**TG 20:4_36:2**

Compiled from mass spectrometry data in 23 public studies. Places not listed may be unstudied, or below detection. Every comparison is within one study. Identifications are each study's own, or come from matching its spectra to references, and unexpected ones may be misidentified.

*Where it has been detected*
  blood plasma (Homo sapiens) — 4 studies
  liver (Mus musculus) — 2 studies
  blood plasma (Mus musculus) — 2 studies
  blood serum (Homo sapiens) — 1 study
  adipose stem cells (Homo sapiens) — 1 study
  umbilical cord blood plasma (Homo sapiens) — 1 study
  MCF-7 cells (Homo sapiens) — 1 study
  feces (Homo sapiens) — 1 study
  A549 cells (Homo sapiens) — 1 study
  T3M4 cells (Homo sapiens) — 1 study
  iPSC-derived microglia (Homo sapiens) — 1 study
  HEK293 cells (Homo sapiens) — 1 study
  bone marrow-derived macrophages (Mus musculus) — 1 study
  liver tumor (Mus musculus) — 1 study
  brain (Mus musculus) — 1 study
  cortex (Mus musculus) — 1 study
  white adipose tissue (Myotis lucifugus) — 1 study
  liver (Rattus norvegicus) — 1 study

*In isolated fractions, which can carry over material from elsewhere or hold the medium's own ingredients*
  SH-SY5Y cells, endolysosomes (Homo sapiens) — 1 study

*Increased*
  long-chain triglyceride ketogenic diet vs control diet [plasma of mice bearing WM3000 human melanoma xenografts]: 2.4x (n=12)
  LCT-MCT ketogenic diet vs control diet [plasma of mice bearing WM3000 human melanoma xenografts]: 3.1x (n=12)
  long-chain triglyceride ketogenic diet vs control diet [plasma of mice bearing WM3311 human melanoma xenografts]: 1.7x (n=10)
  streptozotocin-induced diabetes (16 weeks) vs non-diabetic vehicle [blood plasma of adult male FVB/NJ mice]: 1.9x (n=6)
  acetylated LDL preload vs untreated [bone marrow-derived macrophages from male C57BL/6J mice]: 22x (n=4)
  TLR3 ligand (48 h) vs untreated [bone marrow-derived macrophages from male C57BL/6J mice]: 16x (n=4)
  TLR4 ligand (48 h) vs untreated [bone marrow-derived macrophages from male C57BL/6J mice]: 41x (n=4)
  TLR3 ligand (48 h) vs no ligand, both preloaded with acetylated LDL [bone marrow-derived macrophages from male C57BL/6J mice]: 4.8x (n=4); this study has 2 more such comparisons
  TLR3 ligand (24 h) vs untreated [bone marrow-derived macrophages differentiated in culture from C57BL/6J mice]: 4.9x (n=4)
  TLR4 ligand (24 h) vs untreated [bone marrow-derived macrophages differentiated in culture from C57BL/6J mice]: 3.3x (n=4)
  TLR3 ligand (48 h) vs untreated [bone marrow-derived macrophages differentiated in culture from C57BL/6J mice]: 16x (n=4)
  TLR4 ligand (48 h) vs untreated [bone marrow-derived macrophages differentiated in culture from C57BL/6J mice]: 7.9x (n=4)
  TLR7 ligand (48 h) vs untreated [bone marrow-derived macrophages differentiated in culture from C57BL/6J mice]: 2.4x (n=4)
  TLR4 ligand (48 h) vs untreated, TRIF knockout [bone marrow-derived macrophages from C57BL/6J mice]: 3.2x (n=3)
  TLR2 ligand (48 h) vs untreated [bone marrow-derived macrophages from C57BL/6J mice]: 1.5x (n=4)
  TLR3 ligand (48 h) vs untreated [bone marrow-derived macrophages from C57BL/6J mice]: 23x (n=4)
  TLR4 ligand (48 h) vs untreated [bone marrow-derived macrophages from C57BL/6J mice]: 11x (n=4)
  TLR7 ligand (48 h) vs untreated [bone marrow-derived macrophages from C57BL/6J mice]: 5.8x (n=4); this study has 2 more such comparisons
  interferon-gamma vs untreated [bone marrow-derived macrophages from C57BL/6J mice, wild-type]: 1.9x (n=4)
  TLR3 ligand vs untreated [bone marrow-derived macrophages from C57BL/6J mice, wild-type]: 7.6x (n=4)
  TLR4 ligand vs untreated [bone marrow-derived macrophages from C57BL/6J mice, wild-type]: 2.5x (n=4)
  TLR4 ligand plus interferon-gamma vs untreated [bone marrow-derived macrophages from C57BL/6J mice, wild-type]: 10x (n=4); this study has 2 more such comparisons
  high fat diet vs control diet, both PBS injected [liver of adult male C57BL/6N mice]: 8.8x (n=4)
  tumor vs adjacent liver, high fat diet with diethylnitrosamine [hepatocellular carcinoma tumor tissue of adult male C57BL/6N mice vs liver of adult male C57BL/6N mice]: 3x (n=4)
  giredestrant (2 days) vs DMSO [human MCF-7 breast cancer cells]: 1.5x (n=4)
  giredestrant (7 days) vs DMSO [human MCF-7 breast cancer cells]: 2.7x (n=4)
  giredestrant (1 nM, 7 days) vs DMSO [human MCF-7 breast cancer cells]: 2.3x (n=4)
  palbociclib (200 nM, 7 days) vs DMSO [human MCF-7 breast cancer cells]: 2.1x (n=4)
  giredestrant plus palbociclib (7 days) vs DMSO [human MCF-7 breast cancer cells]: 7.7x (n=4)
  giredestrant (1 nM, 7 days) vs DMSO [human T-47D breast cancer cells]: 2.1x (n=4)
  palbociclib (200 nM, 7 days) vs DMSO [human T-47D breast cancer cells]: 1.6x (n=4)
  giredestrant plus palbociclib (7 days) vs DMSO [human T-47D breast cancer cells]: 2.3x (n=4)